Chlorocebus sabaeus Mitochondrial Rho GTPase (RHOT2)

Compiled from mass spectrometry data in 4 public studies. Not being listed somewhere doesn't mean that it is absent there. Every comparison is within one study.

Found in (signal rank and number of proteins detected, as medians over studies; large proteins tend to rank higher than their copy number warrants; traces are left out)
  Vero E6 cells; #2600 of 5100 (2 studies, 1900 to 3300)
  Vero E6 cells (Chlorocebus sabaeus with Severe acute respiratory syndrome coronavirus 2); #2800 of 4400 (3 studies, 2100 to 3100)
  COS-7 cells; #4000 of 7900 (1 study)